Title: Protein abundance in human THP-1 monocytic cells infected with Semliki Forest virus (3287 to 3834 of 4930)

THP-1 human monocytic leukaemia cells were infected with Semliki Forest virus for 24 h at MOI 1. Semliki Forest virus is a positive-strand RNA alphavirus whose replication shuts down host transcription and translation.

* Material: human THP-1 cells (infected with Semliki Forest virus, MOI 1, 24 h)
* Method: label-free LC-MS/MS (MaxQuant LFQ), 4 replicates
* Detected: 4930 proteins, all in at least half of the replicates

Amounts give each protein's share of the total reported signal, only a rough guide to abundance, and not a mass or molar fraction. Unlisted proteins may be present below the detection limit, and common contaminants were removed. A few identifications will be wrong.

GABPA [Q06546]: 14 ppm; INTS12 [Q96CB8]: 14 ppm; WDR11 [Q9BZH6]: 14 ppm; PNISR [Q8TF01]: 14 ppm; MARCKSL1 [P49006]: 14 ppm; DCTN6 [O00399]: 13 ppm; MRPS33 [Q9Y291]: 13 ppm; COMMD4 [Q9H0A8]: 13 ppm; TMEM165 [Q9HC07]: 13 ppm; CHD3 [Q12873]: 13 ppm; CIP2A [Q8TCG1]: 13 ppm; SLC30A1 [Q9Y6M5]: 13 ppm; POLR1G [O15446]: 13 ppm; LSM14B [Q9BX40]: 13 ppm; POLR2G [P62487]: 13 ppm; MTCL1 [Q9Y4B5]: 13 ppm; RBM5 [P52756]: 13 ppm; RNF113A [O15541]: 13 ppm; ARHGAP18 [Q8N392]: 13 ppm; DNAJC1 [Q96KC8]: 13 ppm; SLC35B2 [Q8TB61]: 13 ppm; SPOUT1 [Q5T280]: 13 ppm; NUDT9 [Q9BW91]: 13 ppm; RANBP10 [Q6VN20]: 13 ppm; KIFBP [Q96EK5]: 13 ppm; APOL2 [Q9BQE5]: 13 ppm; ALKBH5 [Q6P6C2]: 13 ppm; TOR4A [Q9NXH8]: 13 ppm; PPWD1 [Q96BP3]: 13 ppm.
CLEC11A [Q9Y240]: 13 ppm; PIP4P1 [Q86T03]: 13 ppm; RRAGA/RRAGB [Q7L523]: 13 ppm; CC2D1B [Q5T0F9]: 13 ppm; INTS14 [Q96SY0]: 13 ppm; KIAA1217 [Q5T5P2]: 13 ppm; GPKOW [Q92917]: 13 ppm; LAMTOR4 [Q0VGL1]: 13 ppm; TFCP2 [Q12800]: 13 ppm; GOLM2 [Q6P4E1]: 13 ppm; TKFC [Q3LXA3]: 13 ppm; INTS4 [Q96HW7]: 13 ppm; ANAPC5 [Q9UJX4]: 13 ppm; STK24 [Q9Y6E0]: 13 ppm; DFFA [O00273]: 13 ppm; ARL3 [P36405]: 13 ppm; MAP3K4 [Q9Y6R4]: 13 ppm; URB1 [O60287]: 13 ppm; PRKACA/PRKACB [P17612]: 13 ppm; DNAAF10 [Q96MX6]: 13 ppm; STAT2 [P52630]: 13 ppm; SSNA1 [O43805]: 13 ppm; HPF1 [Q9NWY4]: 13 ppm; PLK1 [P53350]: 13 ppm; TBC1D13 [Q9NVG8]: 13 ppm; MTM1 [Q13496]: 13 ppm; CRELD2 [Q6UXH1]: 13 ppm; SCLY [Q96I15]: 13 ppm; DHX37 [Q8IY37]: 13 ppm.
WDR6 [Q9NNW5]: 13 ppm; NDRG3 [Q9UGV2]: 13 ppm; IRGQ [Q8WZA9]: 13 ppm; GCLC [P48506]: 13 ppm; PHF10 [Q8WUB8]: 13 ppm; CDK12 [Q9NYV4]: 13 ppm; ERMP1 [Q7Z2K6]: 13 ppm; AGFG1 [P52594]: 13 ppm; ATG4B [Q9Y4P1]: 13 ppm; UBE2C [O00762]: 13 ppm; FBXO7 [Q9Y3I1]: 13 ppm; SORBS3 [O60504]: 13 ppm; POLR1D [P0DPB6]: 13 ppm; ORC3 [Q9UBD5]: 13 ppm; BCL2 [P10415]: 13 ppm; BLTP3B [A0JNW5]: 13 ppm; INPP5B [P32019]: 13 ppm; ALG2 [Q9H553]: 13 ppm; RCC1L [Q96I51]: 13 ppm; LACTB [P83111]: 13 ppm; HMGN4 [O00479]: 13 ppm; SLC38A2 [Q96QD8]: 13 ppm; PRKCA [P17252]: 13 ppm; CLCC1 [Q96S66]: 13 ppm; CLIP1 [P30622]: 13 ppm; ATRX [P46100]: 13 ppm; CKS1B [P61024]: 13 ppm; ELOA [Q14241]: 13 ppm; AAMDC [Q9H7C9]: 13 ppm.
MAP7D1 [Q3KQU3]: 13 ppm; DHRS7 [Q9Y394]: 13 ppm; UBL5 [Q9BZL1]: 13 ppm; MLH1 [P40692]: 13 ppm; ACY1 [Q03154]: 12 ppm; SLBP [Q14493]: 12 ppm; NCAPH2 [Q6IBW4]: 12 ppm; PIH1D1 [Q9NWS0]: 12 ppm; SDHAF4 [Q5VUM1]: 12 ppm; TERF2 [Q15554]: 12 ppm; PLEKHO2 [Q8TD55]: 12 ppm; TOPBP1 [Q92547]: 12 ppm; POLR3A [O14802]: 12 ppm; OTUD6B [Q8N6M0]: 12 ppm; PSMF1 [Q92530]: 12 ppm; ACOT11 [Q8WXI4]: 12 ppm; MAEA [Q7L5Y9]: 12 ppm; COMMD5 [Q9GZQ3]: 12 ppm; H6PD [O95479]: 12 ppm; RAB8B [Q92930]: 12 ppm; STX8 [Q9UNK0]: 12 ppm; RNF14 [Q9UBS8]: 12 ppm; MAVS [Q7Z434]: 12 ppm; MTMR14 [Q8NCE2]: 12 ppm; SPC25 [Q9HBM1]: 12 ppm; TFIP11 [Q9UBB9]: 12 ppm; TIMMDC1 [Q9NPL8]: 12 ppm; CDC27 [P30260]: 12 ppm; FLNA [P21333]: 12 ppm, found in 3 of 4.
RACGAP1 [Q9H0H5]: 12 ppm; SPAG7 [O75391]: 12 ppm; YBX3 [P16989]: 12 ppm; OGFOD1 [Q8N543]: 12 ppm; BARD1 [Q99728]: 12 ppm; GET4 [Q7L5D6]: 12 ppm; HAX1 [O00165]: 12 ppm; CD38 [P28907]: 12 ppm; ARFGAP3 [Q9NP61]: 12 ppm; MRPL53 [Q96EL3]: 12 ppm; QTRT2 [Q9H974]: 12 ppm; STRN4 [Q9NRL3]: 12 ppm; GDAP2 [Q9NXN4]: 12 ppm; DENND3 [A2RUS2]: 12 ppm; SYAP1 [Q96A49]: 12 ppm; TRNT1 [Q96Q11]: 12 ppm; SEC11A [P67812]: 12 ppm; MACROH2A2 [Q9P0M6]: 12 ppm; NOL10 [Q9BSC4]: 12 ppm; ENG [P17813]: 12 ppm; ABCB7 [O75027]: 12 ppm; TMEM256 [Q8N2U0]: 12 ppm; DNAJA4 [Q8WW22]: 12 ppm; MMTAG2 [Q9BU76]: 12 ppm; GMDS [O60547]: 12 ppm; SLC43A3 [Q8NBI5]: 12 ppm; CCDC12 [Q8WUD4]: 12 ppm; MRC2 [Q9UBG0]: 12 ppm; NOP9 [Q86U38]: 12 ppm.
TOR1A [O14656]: 12 ppm; HAUS4 [Q9H6D7]: 12 ppm; EXOC5 [O00471]: 12 ppm; HECTD3 [Q5T447]: 12 ppm; APOBEC3G [Q9HC16]: 12 ppm; JMJD6 [Q6NYC1]: 12 ppm; FAM3C [Q92520]: 12 ppm; GLE1 [Q53GS7]: 12 ppm; COQ5 [Q5HYK3]: 12 ppm; NSD3 [Q9BZ95]: 12 ppm; SLFN11/SLFN13 [Q7Z7L1]: 12 ppm; DROSHA [Q9NRR4]: 12 ppm; SPG21 [Q9NZD8]: 12 ppm; RABEP1 [Q15276]: 12 ppm; TTI1 [O43156]: 12 ppm; PHC2 [Q8IXK0]: 12 ppm; MED4 [Q9NPJ6]: 12 ppm; DMAP1 [Q9NPF5]: 12 ppm; RUNX1 [Q01196]: 12 ppm; SH3GLB2 [Q9NR46]: 12 ppm; TAB1 [Q15750]: 12 ppm; UBE2G1 [P62253]: 12 ppm; KIF23 [Q02241]: 12 ppm; TRABD [Q9H4I3]: 12 ppm; BABAM2 [Q9NXR7]: 12 ppm; HAUS6 [Q7Z4H7]: 12 ppm; PCLAF [Q15004]: 12 ppm; UBE2G2 [P60604]: 11 ppm; ZNRF2 [Q8NHG8]: 11 ppm.
CEP164 [Q9UPV0]: 11 ppm; CDK13 [Q14004]: 11 ppm; VEZF1 [Q14119]: 11 ppm; TRAPPC1 [Q9Y5R8]: 11 ppm; STK38 [Q15208]: 11 ppm; GEMIN2 [O14893]: 11 ppm; MPC1 [Q9Y5U8]: 11 ppm, found in 3 of 4; CCZ1/CCZ1B [P86791]: 11 ppm; MAX [P61244]: 11 ppm; GINS4 [Q9BRT9]: 11 ppm; CENPM [Q9NSP4]: 11 ppm; REXO4 [Q9GZR2]: 11 ppm; PEX19 [P40855]: 11 ppm; ELMO2 [Q96JJ3]: 11 ppm; GATD1 [Q8NB37]: 11 ppm; DCAF13 [Q9NV06]: 11 ppm; RPRD1A [Q96P16]: 11 ppm; HSF1 [Q00613]: 11 ppm; PCF11 [O94913]: 11 ppm; SCAF1 [Q9H7N4]: 11 ppm; CARD6 [Q9BX69]: 11 ppm; CDCA8 [Q53HL2]: 11 ppm; PPFIA1 [Q13136]: 11 ppm; UBE2J1 [Q9Y385]: 11 ppm; MRPL35 [Q9NZE8]: 11 ppm; ADGRL3 [Q9HAR2]: 11 ppm; ZZEF1 [O43149]: 11 ppm; TRIP11 [Q15643]: 11 ppm; ACSF2 [Q96CM8]: 11 ppm.
NDRG1 [Q92597]: 11 ppm; FGD3 [Q5JSP0]: 11 ppm; UBE2A [P49459]: 11 ppm; FBXO3 [Q9UK99]: 11 ppm; RABEP2 [Q9H5N1]: 11 ppm; RIOX1 [Q9H6W3]: 11 ppm; OPLAH [O14841]: 11 ppm; STRIP1 [Q5VSL9]: 11 ppm; CIT [O14578]: 11 ppm; QNG1 [Q5T6V5]: 11 ppm; RAB23 [Q9ULC3]: 11 ppm; COG7 [P83436]: 11 ppm; MED14 [O60244]: 11 ppm; CRYZL1 [O95825]: 11 ppm; KMT2A [Q03164]: 11 ppm; FOXRED1 [Q96CU9]: 11 ppm; CXXC1 [Q9P0U4]: 11 ppm; COG1 [Q8WTW3]: 11 ppm; SEPHS2 [Q99611]: 11 ppm; STX5 [Q13190]: 11 ppm; ADI1 [Q9BV57]: 11 ppm, found in 3 of 4; EIF4EBP2 [Q13542]: 11 ppm; COMMD3 [Q9UBI1]: 11 ppm; LRWD1 [Q9UFC0]: 11 ppm; INTS7 [Q9NVH2]: 11 ppm; ANKLE2 [Q86XL3]: 11 ppm; FUCA2 [Q9BTY2]: 11 ppm; NAT1 [P18440]: 11 ppm; UBE2L6 [O14933]: 11 ppm.
MPHOSPH6 [Q99547]: 11 ppm; BRD8 [Q9H0E9]: 11 ppm; FUNDC2 [Q9BWH2]: 11 ppm; EARS2 [Q5JPH6]: 11 ppm; UBL4A [P11441]: 11 ppm; PCCA [P05165]: 11 ppm; CST3 [P01034]: 11 ppm; TBCC [Q15814]: 11 ppm; CLN6 [Q9NWW5]: 11 ppm; PACS1 [Q6VY07]: 11 ppm; RMND5A [Q9H871]: 11 ppm; PPM1A [P35813]: 11 ppm, found in 3 of 4; TOLLIP [Q9H0E2]: 11 ppm; CGGBP1 [Q9UFW8]: 11 ppm; CNOT11 [Q9UKZ1]: 11 ppm; KDM1B [Q8NB78]: 11 ppm; SSH3 [Q8TE77]: 11 ppm; LENG8 [Q96PV6]: 11 ppm; COMMD2 [Q86X83]: 11 ppm; PDLIM4 [P50479]: 11 ppm; REEP4 [Q9H6H4]: 11 ppm; ZFP36L2 [P47974]: 11 ppm; SMC5 [Q8IY18]: 11 ppm; CPVL [Q9H3G5]: 11 ppm; TRIM65 [Q6PJ69]: 11 ppm; MAIP1 [Q8WWC4]: 11 ppm; KAT6A [Q92794]: 11 ppm; ANKS1A [Q92625]: 11 ppm; ECD [O95905]: 11 ppm.
ZMYND8 [Q9ULU4]: 11 ppm; ARMH3 [Q5T2E6]: 11 ppm; CIAO2B [Q9Y3D0]: 10 ppm; GTF2H2C/GTF2H2 [Q6P1K8]: 10 ppm; SMPD4 [Q9NXE4]: 10 ppm; UBAC2 [Q8NBM4]: 10 ppm; SLAIN2 [Q9P270]: 10 ppm; ADGRL2 [O95490]: 10 ppm; GOLM1 [Q8NBJ4]: 10 ppm; POLR3C [Q9BUI4]: 10 ppm; NDC1 [Q9BTX1]: 10 ppm; MRPS11 [P82912]: 10 ppm; PIP4K2C [Q8TBX8]: 10 ppm; NLRX1 [Q86UT6]: 10 ppm; PIN4 [Q9Y237]: 10 ppm; DNAJB6 [O75190]: 10 ppm; PXMP2 [Q9NR77]: 10 ppm; STAM [Q92783]: 10 ppm; RIPK1 [Q13546]: 10 ppm; NUB1 [Q9Y5A7]: 10 ppm; PNPO [Q9NVS9]: 10 ppm; ATP6AP2 [O75787]: 10 ppm; RAB44 [Q7Z6P3]: 10 ppm; IPO11 [Q9UI26]: 10 ppm; SHPK [Q9UHJ6]: 10 ppm; PARP4 [Q9UKK3]: 10 ppm; ESF1 [Q9H501]: 10 ppm; ARID1B [Q8NFD5]: 10 ppm; TFB1M [Q8WVM0]: 10 ppm.
TEX264 [Q9Y6I9]: 10 ppm; MCRIP1 [C9JLW8]: 10 ppm; MECP2 [P51608]: 10 ppm; GHDC [Q8N2G8]: 10 ppm; UBE2H [P62256]: 10 ppm; KIAA0930 [Q6ICG6]: 10 ppm; EPB41 [P11171]: 10 ppm; AZU1 [P20160]: 10 ppm; MAPKAPK2 [P49137]: 10 ppm; TREX1 [Q9NSU2]: 10 ppm; LSM5 [Q9Y4Y9]: 10 ppm; MRPS10 [P82664]: 10 ppm; AFTPH [Q6ULP2]: 10 ppm; DAXX [Q9UER7]: 10 ppm; INTS13 [Q9NVM9]: 10 ppm; ASCC1 [Q8N9N2]: 10 ppm; PQBP1 [O60828]: 10 ppm; SRGN [P10124]: 10 ppm; VPS33A [Q96AX1]: 10 ppm; RIOK1 [Q9BRS2]: 10 ppm; NAA25 [Q14CX7]: 10 ppm; DPM3 [Q9P2X0]: 10 ppm; MVK [Q03426]: 10 ppm; TMEM214 [Q6NUQ4]: 9.9 ppm; NFATC2IP [Q8NCF5]: 9.9 ppm; MED20 [Q9H944]: 9.9 ppm; CD33 [P20138]: 9.9 ppm; TRMT11 [Q7Z4G4]: 9.9 ppm; MZT2B/MZT2A [Q6NZ67]: 9.9 ppm.
MIX23 [Q4VC31]: 9.9 ppm; TMED8 [Q6PL24]: 9.8 ppm, found in 3 of 4; GINS3 [Q9BRX5]: 9.8 ppm; SPTLC2 [O15270]: 9.8 ppm; PURB [Q96QR8]: 9.8 ppm; TMA16 [Q96EY4]: 9.8 ppm; GBP4 [Q96PP9]: 9.8 ppm; CHMP1A [Q9HD42]: 9.7 ppm; TRUB2 [O95900]: 9.7 ppm; GGA2 [Q9UJY4]: 9.7 ppm; GNL3L [Q9NVN8]: 9.7 ppm; GFM2 [Q969S9]: 9.7 ppm; MOB4 [Q9Y3A3]: 9.7 ppm; GCSH [P23434]: 9.7 ppm; CCS [O14618]: 9.7 ppm; PDCD4 [Q53EL6]: 9.7 ppm; TARBP1 [Q13395]: 9.6 ppm; ZFAND1 [Q8TCF1]: 9.6 ppm; NOP53 [Q9NZM5]: 9.6 ppm; UTP11 [Q9Y3A2]: 9.6 ppm; MTMR12 [Q9C0I1]: 9.6 ppm; PTPN9 [P43378]: 9.6 ppm; C2orf49 [Q9BVC5]: 9.6 ppm, found in 3 of 4; UQCC2 [Q9BRT2]: 9.6 ppm; ANLN [Q9NQW6]: 9.5 ppm; CCDC158 [Q5M9N0]: 9.5 ppm; TIMM8A [O60220]: 9.5 ppm; CTSL [P07711]: 9.5 ppm; SMIM20 [Q8N5G0]: 9.5 ppm.
PPP4R3B [Q5MIZ7]: 9.5 ppm; C5orf22 [Q49AR2]: 9.5 ppm; DDX52 [Q9Y2R4]: 9.5 ppm; PI4K2B [Q8TCG2]: 9.5 ppm; SCARB2 [Q14108]: 9.5 ppm; ASCC2 [Q9H1I8]: 9.4 ppm; MADD [Q8WXG6]: 9.4 ppm; GGA1 [Q9UJY5]: 9.4 ppm; ITGB6 [P18564]: 9.4 ppm, found in 3 of 4; KCTD12 [Q96CX2]: 9.4 ppm; ZBTB7A [O95365]: 9.4 ppm; AKAP7 [O43687]: 9.4 ppm; NADSYN1 [Q6IA69]: 9.4 ppm, found in 3 of 4; TTC27 [Q6P3X3]: 9.4 ppm; MAGED2 [Q9UNF1]: 9.4 ppm; OARD1 [Q9Y530]: 9.4 ppm; LRCH3 [Q96II8]: 9.4 ppm; CKAP2 [Q8WWK9]: 9.4 ppm; INSR [P06213]: 9.4 ppm; TMEM33 [P57088]: 9.4 ppm; RNMT [O43148]: 9.4 ppm; TMF1 [P82094]: 9.3 ppm; OSBPL9 [Q96SU4]: 9.3 ppm; TNFAIP2 [Q03169]: 9.3 ppm; ANKRD17 [O75179]: 9.3 ppm; PON2 [Q15165]: 9.3 ppm; GSTZ1 [O43708]: 9.2 ppm; CCNK [O75909]: 9.2 ppm; ATP2A3 [Q93084]: 9.2 ppm.
KHDC4 [Q7Z7F0]: 9.2 ppm; GTF3C3 [Q9Y5Q9]: 9.2 ppm; ZC3H7B [Q9UGR2]: 9.2 ppm; IBA57 [Q5T440]: 9.2 ppm; AK6 [Q9Y3D8]: 9.1 ppm; MED16 [Q9Y2X0]: 9.1 ppm; PDXP [Q96GD0]: 9.1 ppm; SLC25A4 [P12235]: 9.1 ppm; TOX4 [O94842]: 9.1 ppm; ERLEC1 [Q96DZ1]: 9.1 ppm; ZFPL1 [O95159]: 9.1 ppm; QPCTL [Q9NXS2]: 9.1 ppm; RASSF2 [P50749]: 9.1 ppm; PPHLN1 [Q8NEY8]: 9.1 ppm; MNAT1 [P51948]: 9 ppm; VIPAS39 [Q9H9C1]: 9 ppm; GLA [P06280]: 9 ppm; ATL2 [Q8NHH9]: 9 ppm; NOL7 [Q9UMY1]: 9 ppm; TDP1 [Q9NUW8]: 9 ppm; EXOC6 [Q8TAG9]: 9 ppm; COG5 [Q9UP83]: 9 ppm; ZNF428 [Q96B54]: 9 ppm; AGO1/AGO4 [Q9UL18]: 9 ppm; RSRC2 [Q7L4I2]: 8.9 ppm; NCK1 [P16333]: 8.9 ppm; C11orf54 [Q9H0W9]: 8.9 ppm; SLC38A10 [Q9HBR0]: 8.9 ppm; RSF1 [Q96T23]: 8.9 ppm.
RPS6KA4 [O75676]: 8.9 ppm; KNSTRN [Q9Y448]: 8.9 ppm; TPX2 [Q9ULW0]: 8.9 ppm; PPIC [P45877]: 8.9 ppm; THBS4 [P35443]: 8.9 ppm; CSNK1D [P48730]: 8.9 ppm; MAP3K20 [Q9NYL2]: 8.9 ppm; CDK4 [P11802]: 8.8 ppm; AGPAT2 [O15120]: 8.8 ppm; SFSWAP [Q12872]: 8.8 ppm; NOTCH2 [Q04721]: 8.8 ppm; SETD1A [O15047]: 8.8 ppm; HDDC3 [Q8N4P3]: 8.8 ppm, found in 3 of 4; GFI1 [Q99684]: 8.8 ppm; PPP4R1 [Q8TF05]: 8.8 ppm; TPRN [Q4KMQ1]: 8.8 ppm; PBXIP1 [Q96AQ6]: 8.8 ppm; CD58 [P19256]: 8.8 ppm, found in 3 of 4; PPP3CB [P16298]: 8.7 ppm; ZNF687 [Q8N1G0]: 8.7 ppm; POLR3B [Q9NW08]: 8.7 ppm; ERGIC3 [Q9Y282]: 8.7 ppm; GALE [Q14376]: 8.7 ppm; POLR2L [P62875]: 8.7 ppm; HTRA2 [O43464]: 8.7 ppm, found in 3 of 4; AKT2 [P31751]: 8.7 ppm; NMRAL1 [Q9HBL8]: 8.7 ppm; GPT2 [Q8TD30]: 8.7 ppm; MAU2 [Q9Y6X3]: 8.6 ppm.
SNAPIN [O95295]: 8.6 ppm; PAK1 [Q13153]: 8.6 ppm; COMMD7 [Q86VX2]: 8.6 ppm; C9orf78 [Q9NZ63]: 8.6 ppm; MOSPD2 [Q8NHP6]: 8.6 ppm; HYI [Q5T013]: 8.6 ppm; BECN1 [Q14457]: 8.6 ppm; DNAJC19 [Q96DA6]: 8.6 ppm; TTF2 [Q9UNY4]: 8.6 ppm; GRAMD4 [Q6IC98]: 8.6 ppm; FAM76B [Q5HYJ3]: 8.6 ppm; RPS6KB1 [P23443]: 8.5 ppm; RABL3 [Q5HYI8]: 8.5 ppm; IMPACT [Q9P2X3]: 8.5 ppm; PDK3 [Q15120]: 8.5 ppm; BRD1 [O95696]: 8.5 ppm; DNAJC17 [Q9NVM6]: 8.5 ppm; METTL26 [Q96S19]: 8.5 ppm; RSBN1L [Q6PCB5]: 8.5 ppm; INTS8 [Q75QN2]: 8.4 ppm; ACAP2 [Q15057]: 8.4 ppm; DDX51 [Q8N8A6]: 8.4 ppm; TRAPPC2L [Q9UL33]: 8.4 ppm; GNPNAT1 [Q96EK6]: 8.4 ppm; CLP1 [Q92989]: 8.4 ppm; SLC25A12 [O75746]: 8.4 ppm; VPS13A [Q96RL7]: 8.3 ppm; KLF16 [Q9BXK1]: 8.3 ppm; C6orf120 [Q7Z4R8]: 8.3 ppm.
SCARB1 [Q8WTV0]: 8.3 ppm; ZNFX1 [Q9P2E3]: 8.3 ppm; PPP4C [P60510]: 8.3 ppm; PREPL [Q4J6C6]: 8.3 ppm; KNTC1 [P50748]: 8.3 ppm; HSBP1 [O75506]: 8.3 ppm; COL1A2 [P08123]: 8.3 ppm; RABGGTB [P53611]: 8.3 ppm; BLTP3A [Q6BDS2]: 8.3 ppm; MRPL55 [Q7Z7F7]: 8.2 ppm; TBP/TBPL2 [P20226]: 8.2 ppm; PPP1R21 [Q6ZMI0]: 8.2 ppm; RMND1 [Q9NWS8]: 8.2 ppm; LRBA [P50851]: 8.2 ppm; FAR2 [Q96K12]: 8.2 ppm; TLR2 [O60603]: 8.2 ppm; WDR44 [Q5JSH3]: 8.1 ppm; ARF5 [P84085]: 8.1 ppm; RIMOC1 [A6NDU8]: 8.1 ppm, found in 3 of 4; RILPL2 [Q969X0]: 8.1 ppm; CRNKL1 [Q9BZJ0]: 8.1 ppm; SURF6 [O75683]: 8.1 ppm; TOR3A [Q9H497]: 8.1 ppm; HMMR [O75330]: 8.1 ppm; HDAC3 [O15379]: 8 ppm; RAF1 [P04049]: 8 ppm; ISCU [Q9H1K1]: 8 ppm; CUX1 [P39880]: 8 ppm; MPHOSPH8 [Q99549]: 8 ppm.
TRAPPC5 [Q8IUR0]: 8 ppm; AP1S2 [P56377]: 8 ppm; BLOC1S2 [Q6QNY1]: 8 ppm; COL9A2 [Q14055]: 8 ppm; MEFV [O15553]: 8 ppm; YEATS4 [O95619]: 8 ppm; DICER1 [Q9UPY3]: 8 ppm; HDAC4 [P56524]: 7.9 ppm; UNG [P13051]: 7.9 ppm; EDEM3 [Q9BZQ6]: 7.9 ppm, found in 3 of 4; ZMIZ2 [Q8NF64]: 7.9 ppm; NXT2/NXT1 [Q9NPJ8]: 7.9 ppm; LNPK [Q9C0E8]: 7.9 ppm; ZMAT2 [Q96NC0]: 7.9 ppm; ATM [Q13315]: 7.9 ppm; INTS10 [Q9NVR2]: 7.9 ppm; IL1RN [P18510]: 7.8 ppm; GTF2E1 [P29083]: 7.8 ppm; MRPS21 [P82921]: 7.8 ppm; DTWD2 [Q8NBA8]: 7.8 ppm; UBP1 [Q9NZI7]: 7.8 ppm; MED25 [Q71SY5]: 7.8 ppm; ARHGEF18 [Q6ZSZ5]: 7.8 ppm; CHMP3 [Q9Y3E7]: 7.8 ppm; CISD3 [P0C7P0]: 7.8 ppm; IPO8 [O15397]: 7.8 ppm; ARL2 [P36404]: 7.8 ppm; PEA15 [Q15121]: 7.8 ppm; LSG1 [Q9H089]: 7.8 ppm.
RAPGEF6 [Q8TEU7]: 7.8 ppm; NFYC [Q13952]: 7.8 ppm; MED17 [Q9NVC6]: 7.7 ppm; NUDT16 [Q96DE0]: 7.7 ppm; VTI1B [Q9UEU0]: 7.7 ppm; POGK [Q9P215]: 7.7 ppm; DERL1 [Q9BUN8]: 7.7 ppm; TMT1A [Q9H8H3]: 7.7 ppm; PRKD2 [Q9BZL6]: 7.7 ppm; KLC4 [Q9NSK0]: 7.7 ppm; MBD1 [Q9UIS9]: 7.7 ppm; TBC1D23 [Q9NUY8]: 7.7 ppm; MSRB2 [Q9Y3D2]: 7.7 ppm; UBFD1 [O14562]: 7.6 ppm; WDR46 [O15213]: 7.6 ppm; PIK3C2A [O00443]: 7.6 ppm; APIP [Q96GX9]: 7.6 ppm; TRAF6 [Q9Y4K3]: 7.6 ppm; SPG11 [Q96JI7]: 7.6 ppm; PPP6R2 [O75170]: 7.6 ppm; PEF1 [Q9UBV8]: 7.6 ppm; IFIH1 [Q9BYX4]: 7.6 ppm; PPP1R3G [B7ZBB8]: 7.6 ppm; EEF2K [O00418]: 7.6 ppm, found in 3 of 4; C2orf76 [Q3KRA6]: 7.6 ppm; OCIAD2 [Q56VL3]: 7.6 ppm.